Title: Homo sapiens TLNRD1, Talin rod domain-containing protein 1

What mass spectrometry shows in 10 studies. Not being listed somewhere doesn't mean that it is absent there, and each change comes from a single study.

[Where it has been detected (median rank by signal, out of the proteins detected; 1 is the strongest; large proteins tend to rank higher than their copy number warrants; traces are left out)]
* prefrontal cortex [#5500 of 8500 (1 study)]

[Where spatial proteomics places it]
* cytosol [NCI-H2009 cells]

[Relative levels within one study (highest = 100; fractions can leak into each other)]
* HCC1143 cells 100, MCF7 cells 91, SUM149PT cells 84, HCC1419 cells 82, down to T47D cells 51
* TALL-104 cells 100, COG-LL-394h cells 81, CCRF-HSB-2 cells 80, COG-LL-355h cells 77, down to SEM cells 43

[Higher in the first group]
* H9 human embryonic stem cells differentiating into induced neurons by NGN2 induction | day 4 vs day 0 of neuronal differentiation | 1.5× (n=2)
* H9 human embryonic stem cells differentiating into induced neurons by NGN2 induction | day 6 vs day 0 of neuronal differentiation | 1.7× (n=2)
* H9 human embryonic stem cells differentiating into induced neurons by NGN2 induction | day 8 vs day 0 of neuronal differentiation | 2.2× (n=2)
* H9 human embryonic stem cells differentiating into induced neurons by NGN2 induction | day 10 vs day 0 of neuronal differentiation | 2.5× (n=2)
* H9 human embryonic stem cells differentiating into induced neurons by NGN2 induction | day 12 vs day 0 of neuronal differentiation | 2.8× (n=2)
* human iPSC-derived cells carrying doxycycline-inducible NGN2, cultured feeder-free | day 7 of neuronal induction vs undifferentiated iPSCs | quantified only in Day 7 neurons (n=3)
* human iPSC-derived cells carrying doxycycline-inducible NGN2, cultured feeder-free | day 14 of neuronal induction vs undifferentiated iPSCs | quantified only in Day 14 neurons (n=3)
* human Ff-I01 iPSCs differentiated into hepatocyte-like cells in 2D culture | day 7 of differentiation vs day 0 iPSCs | 2.9× (n=3)
* human Ff-I01 iPSCs differentiated into hepatocyte-like cells in 2D culture | day 9 of differentiation vs day 0 iPSCs | 3.9× (n=3)
* human Ff-I01 iPSCs differentiated into hepatocyte-like cells in 2D culture | day 11 of differentiation vs day 0 iPSCs | 2.6× (n=3)
* human Ff-I01 iPSCs differentiated into hepatocyte-like cells in 2D culture | day 13 of differentiation vs day 0 iPSCs | 2.1× (n=3)

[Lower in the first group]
* primary B cells isolated from human peripheral blood and cultured | EBV infection (4 days) vs uninfected | 4.5× (n=3)
* primary B cells isolated from human peripheral blood and cultured | EBV infection (7 days) vs uninfected | 5× (n=3)
* primary B cells isolated from human peripheral blood and cultured | EBV infection (14 days) vs uninfected | 4.2× (n=3)
* human NCI-H929 multiple myeloma cells | KANSL2 overexpression vs empty-vector control | 1.6× (n=4)

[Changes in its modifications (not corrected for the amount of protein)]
* S15 phosphorylation (Q9H1K6): human MIA PaCa-2 cells | 10% serum (10 min) vs untreated | 87× higher (n=4)